Title: Leucine-rich repeat protein SHOC-2 (SHOC2), Gallus gallus [E1BU15]

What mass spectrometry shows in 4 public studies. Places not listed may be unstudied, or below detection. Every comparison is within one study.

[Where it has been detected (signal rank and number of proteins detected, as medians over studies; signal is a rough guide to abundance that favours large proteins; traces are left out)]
• chondrogenic micromass culture — rank 3300 of 5900 (1 study)
• brain — rank 3400 of 6300 (1 study)
• DT40 cells — rank 3600 of 6100 (1 study)
• midbrain — rank 3700 of 5800 (1 study)

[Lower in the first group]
• chondrogenic micromass cultures from chicken embryonic limb bud chondroprogenitor cells; day 15 vs day 1 of chondrogenic culture: 1.7-fold (n=3)
• chondrogenic micromass cultures from chicken embryonic limb bud chondroprogenitor cells; day 6 vs day 1 of chondrogenic culture: 1.7-fold (n=3)